# Malonylcarnitine

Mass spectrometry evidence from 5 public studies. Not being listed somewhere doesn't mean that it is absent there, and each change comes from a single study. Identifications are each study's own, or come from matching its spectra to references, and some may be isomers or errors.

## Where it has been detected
  brain (Mus musculus): 1 study
  cecal contents (Mus musculus): 1 study
  cecal contents (Mus musculus with Eggerthella lenta): 1 study
  large intestine contents (Mus musculus): 1 study
  large intestine contents (Mus musculus with Eggerthella lenta): 1 study
  small intestine contents (Mus musculus): 1 study
  small intestine contents (Mus musculus with Eggerthella lenta): 1 study
  liver (Mus musculus): 1 study

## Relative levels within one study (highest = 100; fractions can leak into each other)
  Mus musculus: cerebellum 100, medulla 58, pons 49, basal ganglia 41, down to olfactory bulb 26

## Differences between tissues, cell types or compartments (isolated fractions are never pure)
  Mus musculus; cerebellum vs cerebral cortex, both 16 weeks old: 3.8-fold higher (n=16)
  brain regions of 92-week-old wild-type C57BL/6N mice; cerebellum vs cerebral cortex: 2.8-fold higher (n=16)